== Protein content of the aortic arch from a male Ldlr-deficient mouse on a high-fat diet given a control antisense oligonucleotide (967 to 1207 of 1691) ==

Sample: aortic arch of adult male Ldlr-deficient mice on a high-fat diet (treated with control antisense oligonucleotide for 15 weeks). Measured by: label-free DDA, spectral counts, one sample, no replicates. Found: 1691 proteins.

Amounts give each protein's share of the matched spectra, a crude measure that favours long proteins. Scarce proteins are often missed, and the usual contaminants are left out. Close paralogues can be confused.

rank	symbol	description	abundance (%)
967	Api5	Apoptosis inhibitor 5	0.026
968	Slk	STE20-like serine/threonine-protein kinase	0.026
969	Entpd2	Ectonucleoside triphosphate diphosphohydrolase 2	0.026
970	Kpna3	Importin subunit alpha-4	0.026
971	Enpp1	Ectonucleotide pyrophosphatase/phosphodiesterase family member 1	0.026
972	Gpd1	Glycerol-3-phosphate dehydrogenase [NAD(+)], cytoplasmic	0.026
973	Stat3	Signal transducer and activator of transcription 3	0.026
974	Fkbp2	Peptidyl-prolyl cis-trans isomerase FKBP2	0.026
975	Aldh3a2	Aldehyde dehydrogenase family 3 member A2	0.026
976	Eif1	Eukaryotic translation initiation factor 1	0.026
977	Cpt2	Carnitine O-palmitoyltransferase 2, mitochondrial	0.026
978	Ube2n	Ubiquitin-conjugating enzyme E2 N	0.026
979	Rps7	Small ribosomal subunit protein eS7	0.026
980	Rps8	Small ribosomal subunit protein eS8	0.026
981	Ddi2	Protein DDI1 homolog 2	0.026
982	Serpina3n	Serine protease inhibitor A3N	0.026
983	Rhog	Rho-related GTP-binding protein RhoG	0.026
984	Cbr3	Carbonyl reductase [NADPH] 3	0.026
985	Aldh4a1	Delta-1-pyrroline-5-carboxylate dehydrogenase, mitochondrial	0.026
986	Abi1	Abl interactor 1	0.026
987	Cd34	Hematopoietic progenitor cell antigen CD34	0.026
988	Vcan	Versican core protein	0.026
989	Fkbp10	Peptidyl-prolyl cis-trans isomerase FKBP10	0.026
990	Alcam	CD166 antigen	0.026
991	Psap	Prosaposin	0.026
992	Cdc37	Hsp90 co-chaperone Cdc37	0.026
993	P4ha1	Prolyl 4-hydroxylase subunit alpha-1	0.026
994	Prrc1	Protein PRRC1	0.026
995	Mecp2	Methyl-CpG-binding protein 2	0.026
996	Letm1	Mitochondrial proton/calcium exchanger protein	0.026
997	Atp2b1	Plasma membrane calcium-transporting ATPase 1	0.026
998	Gmps	GMP synthase [glutamine-hydrolyzing]	0.026
999	Hint1	Adenosine 5'-monophosphoramidase HINT1	0.026
1000	Rps14	Small ribosomal subunit protein uS11	0.022
1001	Dnaja1	DnaJ homolog subfamily A member 1	0.022
1002	Apex1	DNA repair nuclease/redox regulator APEX1	0.022
1003	Hexa	Beta-hexosaminidase subunit alpha	0.022
1004	Vtn	Vitronectin	0.022
1005	Ranbp1	Ran-specific GTPase-activating protein	0.022
1006	Hspb7	Heat shock protein beta-7	0.022
1007	Fah	Fumarylacetoacetase	0.022
1008	Mbl1	Mannose-binding protein A	0.022
1009	Vps4b	Vacuolar protein sorting-associated protein 4B	0.022
1010	Crat	Carnitine O-acetyltransferase	0.022
1011	Tbca	Tubulin-specific chaperone A	0.022
1012	Rpl10a	Large ribosomal subunit protein uL1	0.022
1013	Rps15a	Small ribosomal subunit protein uS8	0.022
1014	Elob	Elongin-B	0.022
1015	Steap4	Metalloreductase STEAP4	0.022
1016	Eif4e	Eukaryotic translation initiation factor 4E	0.022
1017	Uba5	Ubiquitin-like modifier-activating enzyme 5	0.022
1018	Ralb	Ras-related protein Ral-B	0.022
1019	Cnpy2	Protein canopy homolog 2	0.022
1020	Sae1	SUMO-activating enzyme subunit 1	0.022
1021	Atp6v0a1	V-type proton ATPase 116 kDa subunit a 1	0.022
1022	Qdpr	Dihydropteridine reductase	0.022
1023	Rab1b	Ras-related protein Rab-1B	0.022
1024	Eif4a2	Eukaryotic initiation factor 4A-II	0.022
1025	Hnrnpc	Heterogeneous nuclear ribonucleoproteins C1/C2	0.022
1026	Gyg1	Glycogenin-1	0.022
1027	Ndufa9	NADH dehydrogenase [ubiquinone] 1 alpha subcomplex subunit 9, mitochondrial	0.022
1028	Cap2	Adenylyl cyclase-associated protein 2	0.022
1029	Sh3bgrl3	SH3 domain-binding glutamic acid-rich-like protein 3	0.022
1030	Naca	Nascent polypeptide-associated complex subunit alpha	0.022
1031	Ndufs3	NADH dehydrogenase [ubiquinone] iron-sulfur protein 3, mitochondrial	0.022
1032	Rpl31	Large ribosomal subunit protein eL31	0.022
1033	Cycs	Cytochrome c, somatic	0.022
1034	Rpl23a	Large ribosomal subunit protein uL23	0.022
1035	Cryz	Quinone oxidoreductase	0.022
1036	Hmgcl	Hydroxymethylglutaryl-CoA lyase, mitochondrial	0.022
1037	Sar1a	Small COPII coat GTPase SAR1A	0.022
1038	Tpp1	Tripeptidyl-peptidase 1	0.022
1039	Get3	ATPase GET3	0.022
1040	LC	MAb 110 light chain	0.022
1041	Gnb2	Guanine nucleotide-binding protein G(I)/G(S)/G(T) subunit beta-2	0.022
1042	Hnrnph2	Heterogeneous nuclear ribonucleoprotein H2	0.022
1043	Pnp	Purine nucleoside phosphorylase	0.022
1044	Tm9sf3	Transmembrane 9 superfamily member 3	0.022
1045	Gng12	Guanine nucleotide-binding protein G(I)/G(S)/G(O) subunit gamma-12	0.022
1046	Rps10	Small ribosomal subunit protein eS10	0.022
1047	Echs1	Enoyl-CoA hydratase, mitochondrial	0.022
1048	Lxn	Latexin	0.022
1049	Stx4	Syntaxin-4	0.022
1050	C1qc	Complement C1q subcomponent subunit C	0.022
1051	Eif3j1	Eukaryotic translation initiation factor 3 subunit J-A	0.022
1052	Srsf2	Serine/arginine-rich splicing factor 2	0.022
1053	Ssr4	Translocon-associated protein subunit delta	0.022
1054	Ndufa4	Cytochrome c oxidase subunit NDUFA4	0.022
1055	Ndrg1	Protein NDRG1	0.022
1056	Crk	Adapter molecule crk	0.022
1057	Sord	Sorbitol dehydrogenase	0.022
1058	Mlec	Malectin	0.022
1059	Luc7l2	Putative RNA-binding protein Luc7-like 2	0.022
1060	Scfd1	Sec1 family domain-containing protein 1	0.022
1061	Rexo2	Oligoribonuclease, mitochondrial	0.022
1062	Farsa	Phenylalanine--tRNA ligase alpha subunit	0.022
1063	Cpne1	Copine-1	0.022
1064	Scara3	Scavenger receptor class A member 3	0.022
1065	Dctn4	Dynactin subunit 4	0.022
1066	Hibch	3-hydroxyisobutyryl-CoA hydrolase, mitochondrial	0.022
1067	Pdxdc1	Pyridoxal-dependent decarboxylase domain-containing protein 1	0.022
1068	Hagh	Hydroxyacylglutathione hydrolase, mitochondrial	0.022
1069	Tmed9	Transmembrane emp24 domain-containing protein 9	0.022
1070	St13	Hsc70-interacting protein	0.022
1071	Sdhb	Succinate dehydrogenase [ubiquinone] iron-sulfur subunit, mitochondrial	0.022
1072	Smc3	Structural maintenance of chromosomes protein 3	0.022
1073	Prpsap1	Phosphoribosyl pyrophosphate synthase-associated protein 1	0.022
1074	Aldh1a1	Aldehyde dehydrogenase 1A1	0.022
1075	Pi4ka	Phosphatidylinositol 4-kinase alpha	0.022
1076	Col1a1	Collagen alpha-1(I) chain	0.022
1077	Nmt1	Glycylpeptide N-tetradecanoyltransferase 1	0.022
1078	Nudc	Nuclear migration protein nudC	0.022
1079	Ddb1	DNA damage-binding protein 1	0.022
1080	Man2b1	Lysosomal alpha-mannosidase	0.022
1081	Snap23	Synaptosomal-associated protein 23	0.022
1082	Stxbp1	Syntaxin-binding protein 1	0.022
1083	Emd	Emerin	0.022
1084	Rap1gds1	Rap1 GTPase-GDP dissociation stimulator 1	0.022
1085	Ttll12	Tubulin--tyrosine ligase-like protein 12	0.022
1086	Pdap1	28 kDa heat- and acid-stable phosphoprotein	0.022
1087	Sf3b2	Splicing factor 3B subunit 2	0.022
1088	Itga1	Integrin alpha-1	0.022
1089	Tfrc	Transferrin receptor protein 1	0.022
1090	Ppp3r1	Calcineurin subunit B type 1	0.022
1091	Hspe1	10 kDa heat shock protein, mitochondrial	0.022
1092	Mrc2	C-type mannose receptor 2	0.022
1093	Sntb2	Beta-2-syntrophin	0.022
1094	Pafah1b1	Platelet-activating factor acetylhydrolase IB subunit beta	0.022
1095	Eef1b	Elongation factor 1-beta	0.022
1096	Hnrnpr	Heterogeneous nuclear ribonucleoprotein Q	0.022
1097	Cr1l	Complement component receptor 1-like protein	0.022
1098	Cltb	Clathrin light chain B	0.022
1099	Pakap	PALM2-AKAP2 fusion protein	0.022
1100	Ctss	Cathepsin S	0.022
1101	Ptpn23	Tyrosine-protein phosphatase non-receptor type 23	0.022
1102	C9	Complement component C9	0.022
1103	Pecam1	Platelet endothelial cell adhesion molecule	0.022
1104	Dab2	Disabled homolog 2	0.022
1105	Cpt1a	Carnitine O-palmitoyltransferase 1, liver isoform	0.022
1106	Hpcal1	Hippocalcin-like protein 1	0.022
1107	Cops2	COP9 signalosome complex subunit 2	0.022
1108	Ube2k	Ubiquitin-conjugating enzyme E2 K	0.022
1109	Ddx6	Probable ATP-dependent RNA helicase DDX6	0.022
1110	Rad23b	UV excision repair protein RAD23 homolog B	0.022
1111	Dapk3	Death-associated protein kinase 3	0.022
1112	Dbt	Lipoamide acyltransferase component of branched-chain alpha-keto acid dehydrogenase complex, mitochondrial	0.022
1113	Hsd17b4	Peroxisomal multifunctional enzyme type 2	0.022
1114	Rangap1	Ran GTPase-activating protein 1	0.022
1115	Vps26a	Vacuolar protein sorting-associated protein 26A	0.022
1116	Scp2	Sterol carrier protein 2	0.022
1117	Mmp3	Stromelysin-1	0.022
1118	Nckap1	Nck-associated protein 1	0.022
1119	Man2a1	Alpha-mannosidase 2	0.022
1120	Sars1	Serine--tRNA ligase, cytoplasmic	0.022
1121	Plg	Plasminogen	0.022
1122	Mmut	Methylmalonyl-CoA mutase, mitochondrial	0.022
1123	Ucp1	Mitochondrial brown fat uncoupling protein 1	0.022
1124	Oxsr1	Serine/threonine-protein kinase OSR1	0.022
1125	Fry	Protein furry homolog	0.022
1126	Ecpas	Proteasome adapter and scaffold protein ECM29	0.022
1127	Gstz1	Maleylacetoacetate isomerase	0.022
1128	Prkar1a	cAMP-dependent protein kinase type I-alpha regulatory subunit	0.022
1129	Nebl	LIM zinc-binding domain-containing Nebulette	0.022
1130	Gstk1	Glutathione S-transferase kappa 1	0.022
1131	Erap1	Endoplasmic reticulum aminopeptidase 1	0.022
1132	Mesd	LRP chaperone MESD	0.022
1133	Cse1l	Exportin-2	0.022
1134	Plek	Pleckstrin	0.022
1135	Cul3	Cullin-3	0.022
1136	Nexn	Nexilin	0.022
1137	Txnrd1	Thioredoxin reductase 1, cytoplasmic	0.022
1138	Uchl5	Ubiquitin carboxyl-terminal hydrolase isozyme L5	0.022
1139	Aifm1	Apoptosis-inducing factor 1, mitochondrial	0.022
1140	Fam114a1	Protein Noxp20	0.022
1141	Nme1	Nucleoside diphosphate kinase A	0.022
1142	Mapk1	Mitogen-activated protein kinase 1	0.022
1143	Itgb2	Integrin beta-2	0.022
1144	H1-5	Histone H1.5	0.022
1145	Mapk14	Mitogen-activated protein kinase 14	0.022
1146	Pgrmc2	Membrane-associated progesterone receptor component 2	0.022
1147	Ak2	Adenylate kinase 2, mitochondrial	0.022
1148	Ubr4	E3 ubiquitin-protein ligase UBR4	0.022
1149	Arfip1	Arfaptin-1	0.022
1150	Purb	Transcriptional regulator protein Pur-beta	0.022
1151	Anp32a	Acidic leucine-rich nuclear phosphoprotein 32 family member A	0.022
1152	Cab39l	Calcium-binding protein 39-like	0.022
1153	Usp14	Ubiquitin carboxyl-terminal hydrolase 14	0.022
1154	Scrn1	Secernin-1	0.022
1155	Ccdc80	Coiled-coil domain-containing protein 80	0.022
1156	Pgm2	Phosphopentomutase	0.022
1157	Ykt6	Synaptobrevin homolog YKT6	0.022
1158	Ahcyl1	S-adenosylhomocysteine hydrolase-like protein 1	0.022
1159	Zmpste24	CAAX prenyl protease 1 homolog	0.022
1160	Mia3	Transport and Golgi organization protein 1 homolog	0.022
1161	Ltbp1	Latent-transforming growth factor beta-binding protein 1	0.022
1162	Fermt3	Fermitin family homolog 3	0.022
1163	Apeh	Acylamino-acid-releasing enzyme	0.022
1164	H6pd	GDH/6PGL endoplasmic bifunctional protein	0.022
1165	Cd109	CD109 antigen	0.022
1166	Ndufs2	NADH dehydrogenase [ubiquinone] iron-sulfur protein 2, mitochondrial	0.022
1167	Tardbp	TAR DNA-binding protein 43	0.022
1168	Emilin1	EMILIN-1	0.022
1169	Cryl1	Lambda-crystallin homolog	0.022
1170	Nae1	NEDD8-activating enzyme E1 regulatory subunit	0.022
1171	Abhd12	Lysophosphatidylserine lipase ABHD12	0.022
1172	Sf3b1	Splicing factor 3B subunit 1	0.022
1173	Ndufb11	NADH dehydrogenase [ubiquinone] 1 beta subcomplex subunit 11, mitochondrial	0.017
1174	Ntn1	Netrin-1	0.017
1175	Hsd17b12	Very-long-chain 3-oxoacyl-CoA reductase	0.017
1176	Rbbp9	Serine hydrolase RBBP9	0.017
1177	Ighg2b	Immunoglobulin heavy constant gamma 2B	0.017
1178	C4bpa	C4b-binding protein	0.017
1179	Col3a1	Collagen alpha-1(III) chain	0.017
1180	Ctsa	Lysosomal protective protein	0.017
1181	Ppp1r12b	Protein phosphatase 1 regulatory subunit 12B	0.017
1182	Rpl13a	Large ribosomal subunit protein uL13	0.017
1183	Pcmt1	Protein-L-isoaspartate(D-aspartate) O-methyltransferase	0.017
1184	Hsd17b10	3-hydroxyacyl-CoA dehydrogenase type-2	0.017
1185	Adgre5	Adhesion G protein-coupled receptor E5	0.017
1186	Cab39	Calcium-binding protein 39	0.017
1187	Rab8b	Ras-related protein Rab-8B	0.017
1188	Gna13	Guanine nucleotide-binding protein subunit alpha-13	0.017
1189	Hnrnpdl	Heterogeneous nuclear ribonucleoprotein D-like	0.017
1190	Rab5a	Ras-related protein Rab-5A	0.017
1191	Serpina1b	Alpha-1-antitrypsin 1-2	0.017
1192	Tuba4a	Tubulin alpha-4A chain	0.017
1193	Bpnt1	3'(2'),5'-bisphosphate nucleotidase 1	0.017
1194	Tjp2	Tight junction protein 2	0.017
1195	Fkbp9	Peptidyl-prolyl cis-trans isomerase FKBP9	0.017
1196	Slit3	Slit homolog 3 protein	0.017
1197	Psmd7	26S proteasome non-ATPase regulatory subunit 7	0.017
1198	Cryab	Alpha-crystallin B chain	0.017
1199	Naxe	NAD(P)H-hydrate epimerase	0.017
1200	Ahsg	Alpha-2-HS-glycoprotein	0.017
1201	Lamtor2	Ragulator complex protein LAMTOR2	0.017
1202	Dhrs1	Dehydrogenase/reductase SDR family member 1	0.017
1203	Rps21	Small ribosomal subunit protein eS21	0.017
1204	Ranbp3	Ran-binding protein 3	0.017
1205	Rbm8a	RNA-binding protein 8A	0.017
1206	Psmd8	26S proteasome non-ATPase regulatory subunit 8	0.017
1207	Lrrc17	Leucine-rich repeat-containing protein 17	0.017